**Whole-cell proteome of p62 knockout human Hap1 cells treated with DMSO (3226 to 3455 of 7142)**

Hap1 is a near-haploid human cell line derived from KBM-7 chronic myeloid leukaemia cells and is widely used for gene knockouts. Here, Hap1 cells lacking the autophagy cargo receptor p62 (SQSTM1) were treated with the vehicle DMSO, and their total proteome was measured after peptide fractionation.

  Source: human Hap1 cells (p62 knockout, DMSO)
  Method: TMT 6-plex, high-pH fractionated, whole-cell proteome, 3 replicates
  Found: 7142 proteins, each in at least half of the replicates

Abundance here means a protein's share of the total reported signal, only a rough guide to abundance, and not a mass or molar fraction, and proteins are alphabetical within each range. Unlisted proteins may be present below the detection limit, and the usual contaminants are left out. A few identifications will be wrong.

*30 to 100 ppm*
  AACS (Acetoacetyl-CoA synthetase)
  AARSD1 (Alanyl-tRNA editing protein Aarsd1)
  ABHD12 (Lysophosphatidylserine lipase ABHD12)
  ABHD14B (Putative protein-lysine deacylase ABHD14B)
  ACBD6 (Acyl-CoA-binding domain-containing protein 6)
  ACOT9 (Acyl-coenzyme A thioesterase 9, mitochondrial)
  ADAM17 (Disintegrin and metalloproteinase domain-containing protein 17)
  AIMP2 (Aminoacyl tRNA synthase complex-interacting multifunctional protein 2)
  AK3 (GTP:AMP phosphotransferase AK3, mitochondrial)
  AK6 (Adenylate kinase isoenzyme 6)
  ALG13 (UDP-N-acetylglucosamine transferase subunit ALG13)
  ALG6 (Dolichyl pyrophosphate Man9GlcNAc2 alpha-1,3-glucosyltransferase)
  ALG8 (Dolichyl pyrophosphate Glc1Man9GlcNAc2 alpha-1,3-glucosyltransferase)
  AMOT (Angiomotin)
  ANAPC5 (Anaphase-promoting complex subunit 5)
  ARL2BP (ADP-ribosylation factor-like protein 2-binding protein)
  ARMC6 (Armadillo repeat-containing protein 6)
  ASAH1 (Acid ceramidase)
  ATF7IP (Activating transcription factor 7-interacting protein 1)
  ATP5IF1 (ATPase inhibitor, mitochondrial)
  B4GAT1 (Beta-1,4-glucuronyltransferase 1)
  BCAR1 (Breast cancer anti-estrogen resistance protein 1)
  BCAT1 (Branched-chain-amino-acid aminotransferase, cytosolic)
  BLOC1S1 (Biogenesis of lysosome-related organelles complex 1 subunit 1)
  BOLA2 (BolA-like protein 2)
  BRAT1 (Integrator complex assembly factor BRAT1)
  CCNA2 (Cyclin-A2)
  CDC25C (M-phase inducer phosphatase 3)
  CENPU (Centromere protein U)
  CHCHD6 (MICOS complex subunit MIC25)
  CHM (Rab proteins geranylgeranyltransferase component A 1)
  CIAO1 (Probable cytosolic iron-sulfur protein assembly protein CIAO1)
  CKS2 (Cyclin-dependent kinases regulatory subunit 2)
  CMPK1 (UMP-CMP kinase)
  COA3 (Cytochrome c oxidase assembly factor 3 homolog, mitochondrial)
  COASY (Bifunctional coenzyme A synthase)
  COIL (Coilin)
  COMMD4 (COMM domain-containing protein 4)
  COPS8 (COP9 signalosome complex subunit 8)
  COX6C (Cytochrome c oxidase subunit 6C)
  CPVL (Probable serine carboxypeptidase CPVL)
  CREB1 (Cyclic AMP-responsive element-binding protein 1)
  CRELD2 (Protein disulfide isomerase CRELD2)
  CTNNAL1 (Alpha-catulin)
  CTSB (Cathepsin B)
  DAAM1 (Disheveled-associated activator of morphogenesis 1)
  DAD1 (Dolichyl-diphosphooligosaccharide--protein glycosyltransferase subunit DAD1)
  DAP3 (Small ribosomal subunit protein mS29)
  DBR1 (Lariat debranching enzyme)
  DCUN1D4 (DCN1-like protein 4)
  DCXR (L-xylulose reductase)
  DENND4C (DENN domain-containing protein 4C)
  DSN1 (Kinetochore-associated protein DSN1 homolog)
  DYRK1A (Dual specificity tyrosine-phosphorylation-regulated kinase 1A)
  EIF4E2 (Eukaryotic translation initiation factor 4E type 2)
  ERAL1 (GTPase Era, mitochondrial)
  ERCC3 (General transcription and DNA repair factor IIH helicase/translocase subunit XPB)
  EXOSC4 (Exosome complex component RRP41)
  FAM107B (Protein FAM107B)
  FAM234A (Protein FAM234A)
  FAM76A (Protein FAM76A)
  FNBP4 (Formin-binding protein 4)
  FNTB (Protein farnesyltransferase subunit beta)
  FOXP1 (Forkhead box protein P1)
  FSAF1 (40S small subunit processome assembly factor 1)
  GCLM (Glutamate--cysteine ligase regulatory subunit)
  GID8 (Glucose-induced degradation protein 8 homolog)
  GLA (Alpha-galactosidase A)
  GLMN (Glomulin)
  GLUL (Glutamine synthetase)
  GNAZ (Guanine nucleotide-binding protein G(z) subunit alpha)
  GNPNAT1 (Glucosamine 6-phosphate N-acetyltransferase)
  GPX8 (Probable glutathione peroxidase 8)
  GTF2B (Transcription initiation factor IIB)
  GTF2E1 (General transcription factor IIE subunit 1)
  GUK1 (Guanylate kinase)
  H2AX (Histone H2AX)
  IMPDH1 (Inosine-5'-monophosphate dehydrogenase 1)
  ING5 (Inhibitor of growth protein 5)
  INTS11 (Integrator complex subunit 11)
  INTS9 (Integrator complex subunit 9)
  IRF2BPL (Probable E3 ubiquitin-protein ligase IRF2BPL)
  ISYNA1 (Inositol-3-phosphate synthase 1)
  JAM2 (Junctional adhesion molecule B)
  KDM2A (Lysine-specific demethylase 2A)
  KIAA1143 (Uncharacterized protein KIAA1143)
  KIRREL1 (Kin of IRRE-like protein 1)
  L3HYPDH (Trans-3-hydroxy-L-proline dehydratase)
  LANCL1 (Glutathione S-transferase LANCL1)
  LCMT1 (Leucine carboxyl methyltransferase 1)
  LIN7C (Protein lin-7 homolog C)
  LRRC8C (Volume-regulated anion channel subunit LRRC8C)
  LRWD1 (Leucine-rich repeat and WD repeat-containing protein 1)
  MAN1B1 (Endoplasmic reticulum mannosyl-oligosaccharide 1,2-alpha-mannosidase)
  MAP4K5 (Mitogen-activated protein kinase kinase kinase kinase 5)
  MARS2 (Methionine--tRNA ligase, mitochondrial)
  MASTL (Serine/threonine-protein kinase greatwall)
  MAX (Protein max)
  MBOAT2 (Membrane-bound glycerophospholipid O-acyltransferase 2)
  MED4 (Mediator of RNA polymerase II transcription subunit 4)
  MED8 (Mediator of RNA polymerase II transcription subunit 8)
  MGAT1 (Alpha-1,3-mannosyl-glycoprotein 2-beta-N-acetylglucosaminyltransferase)
  MID1IP1 (Mid1-interacting protein 1)
  MKNK1 (MAP kinase-interacting serine/threonine-protein kinase 1)
  MKRN2 (E3 ubiquitin-protein ligase makorin-2)
  MMAB (Corrinoid adenosyltransferase MMAB)
  MMUT (Methylmalonyl-CoA mutase, mitochondrial)
  MPHOSPH6 (M-phase phosphoprotein 6)
  MRPL24 (Large ribosomal subunit protein uL24m)
  MRPL28 (Large ribosomal subunit protein bL28m)
  MRPL37 (Large ribosomal subunit protein mL37)
  MRPL40 (Large ribosomal subunit protein mL40)
  MRPS26 (Small ribosomal subunit protein mS26)
  MRPS7 (Small ribosomal subunit protein uS7m)
  MSH3 (DNA mismatch repair protein Msh3)
  MTFP1 (Mitochondrial fission process protein 1)
  MXRA7 (Matrix-remodeling-associated protein 7)
  MYDGF (Myeloid-derived growth factor)
  NACC1 (Nucleus accumbens-associated protein 1)
  NAXE (NAD(P)H-hydrate epimerase)
  NCAPH2 (Condensin-2 complex subunit H2)
  NCOA5 (Nuclear receptor coactivator 5)
  NDUFS8 (NADH dehydrogenase [ubiquinone] iron-sulfur protein 8, mitochondrial)
  NECTIN3 (Nectin-3)
  NEK7 (Serine/threonine-protein kinase Nek7)
  NFYC (Nuclear transcription factor Y subunit gamma)
  NHEJ1 (Non-homologous end-joining factor 1)
  NRM (Nurim)
  NSMCE1 (Non-structural maintenance of chromosomes element 1 homolog)
  NSUN5 (28S rRNA (cytosine-C(5))-methyltransferase)
  NT5C (5'(3')-deoxyribonucleotidase, cytosolic type)
  NTMT1 (N-terminal Xaa-Pro-Lys N-methyltransferase 1)
  NUDT15 (Nucleotide triphosphate diphosphatase NUDT15)
  OARD1 (ADP-ribose glycohydrolase OARD1)
  OSBPL11 (Oxysterol-binding protein-related protein 11)
  P4HA2 (Prolyl 4-hydroxylase subunit alpha-2)
  PAFAH1B3 (Platelet-activating factor acetylhydrolase IB subunit alpha1)
  PAIP1 (Polyadenylate-binding protein-interacting protein 1)
  PANK4 (4'-phosphopantetheine phosphatase)
  PDK3 ([Pyruvate dehydrogenase (acetyl-transferring)] kinase isozyme 3, mitochondrial)
  PEX11B (Peroxisomal membrane protein 11B)
  PIEZO1 (Piezo-type mechanosensitive ion channel component 1)
  PIGS (GPI-anchor transamidase component PIGS)
  PM20D2 (Xaa-Arg dipeptidase)
  PNMA2 (Paraneoplastic antigen Ma2)
  POLDIP2 (Polymerase delta-interacting protein 2)
  POLE3 (DNA polymerase epsilon subunit 3)
  POMP (Proteasome maturation protein)
  PPFIA1 (Liprin-alpha-1)
  PPIL2 (RING-type E3 ubiquitin-protein ligase PPIL2)
  PPM1A (Protein phosphatase 1A)
  PRDM2 (PR domain zinc finger protein 2)
  PRORP (Mitochondrial ribonuclease P catalytic subunit)
  PTPRA (Receptor-type tyrosine-protein phosphatase alpha)
  QTRT2 (Queuine tRNA-ribosyltransferase accessory subunit 2)
  RAB2B (Ras-related protein Rab-2B)
  RAB4A (Ras-related protein Rab-4A)
  RAD23A (UV excision repair protein RAD23 homolog A)
  RBIS (Ribosomal biogenesis factor)
  RBM33 (RNA-binding protein 33)
  RBM5 (RNA-binding protein 5)
  RBMX2 (RNA-binding motif protein, X-linked 2)
  REEP6 (Receptor expression-enhancing protein 6)
  REL (Proto-oncogene c-Rel)
  RFX1 (MHC class II regulatory factor RFX1)
  RIC8A (Chaperone Ric-8A)
  RNF114 (E3 ubiquitin-protein ligase RNF114)
  RPS6KB2 (Ribosomal protein S6 kinase beta-2)
  SAMD1 (Sterile alpha motif domain-containing protein 1)
  SBNO1 (Protein strawberry notch homolog 1)
  SCCPDH (Saccharopine dehydrogenase-like oxidoreductase)
  SCO2 (Protein SCO2 homolog, mitochondrial)
  SDCBP (Syntenin-1)
  SELENOW (Selenoprotein W)
  SEMA4C (Semaphorin-4C)
  SENP1 (Sentrin-specific protease 1)
  SEPTIN6 (Septin-6)
  SGTB (Small glutamine-rich tetratricopeptide repeat-containing protein beta)
  SH3BP4 (SH3 domain-binding protein 4)
  SHOC2 (Leucine-rich repeat protein SHOC-2)
  SLC39A6 (Zinc transporter ZIP6)
  SLC39A7 (Zinc transporter SLC39A7)
  SLC5A6 (Sodium-dependent multivitamin transporter)
  SMAD4 (Mothers against decapentaplegic homolog 4)
  SMAP2 (Stromal membrane-associated protein 2)
  SMARCD1 (SWI/SNF-related matrix-associated actin-dependent regulator of chromatin subfamily D member 1)
  SMYD3 (Histone-lysine N-methyltransferase SMYD3)
  SNRPD1 (Small nuclear ribonucleoprotein Sm D1)
  SPIN1 (Spindlin-1)
  SPNS1 (Protein spinster homolog 1)
  STEAP1 (STEAP1 protein)
  STX3 (Syntaxin-3)
  SUFU (Suppressor of fused homolog)
  SUMO2 (Small ubiquitin-related modifier 2)
  SUOX (Sulfite oxidase, mitochondrial)
  SYNE1 (Nesprin-1)
  TAF1 (Transcription initiation factor TFIID subunit 1)
  TAF9B (Transcription initiation factor TFIID subunit 9B)
  TAOK2 (Serine/threonine-protein kinase TAO2)
  TENM3 (Teneurin-3)
  TERF2IP (Telomeric repeat-binding factor 2-interacting protein 1)
  TIMM10 (Mitochondrial import inner membrane translocase subunit Tim10)
  TLK2 (Serine/threonine-protein kinase tousled-like 2)
  TMEM97 (Sigma intracellular receptor 2)
  TMSB15B/TMSB15A (Thymosin beta-15B)
  TMX4 (Thioredoxin-related transmembrane protein 4)
  TOE1 (Target of EGR1 protein 1)
  TOX4 (TOX high mobility group box family member 4)
  TRAPPC11 (Trafficking protein particle complex subunit 11)
  TRAPPC8 (Trafficking protein particle complex subunit 8)
  TRIM22 (E3 ubiquitin-protein ligase TRIM22)
  TRMT13 (tRNA:m(4)X modification enzyme TRM13 homolog)
  UBAC1 (Ubiquitin-associated domain-containing protein 1)
  UBE2G1 (Ubiquitin-conjugating enzyme E2 G1)
  UBE2J1 (Ubiquitin-conjugating enzyme E2 J1)
  UBE2R2 (Ubiquitin-conjugating enzyme E2 R2)
  UBR1 (E3 ubiquitin-protein ligase UBR1)
  UCKL1 (Uridine-cytidine kinase-like 1)
  UFSP2 (Ufm1-specific protease 2)
  UQCRFS1/UQCRFS1P1 (Cytochrome b-c1 complex subunit Rieske, mitochondrial)
  UROD (Uroporphyrinogen decarboxylase)
  USP34 (Ubiquitin carboxyl-terminal hydrolase 34)
  USP36 (Ubiquitin carboxyl-terminal hydrolase 36)
  VPS51 (Vacuolar protein sorting-associated protein 51 homolog)
  WDR70 (WD repeat-containing protein 70)
  WIPF2 (WAS/WASL-interacting protein family member 2)
  ZCCHC3 (Zinc finger CCHC domain-containing protein 3)
  ZDHHC13 (Palmitoyltransferase ZDHHC13)
  ZFPL1 (Zinc finger protein-like 1)
  ZNF711 (Zinc finger protein 711)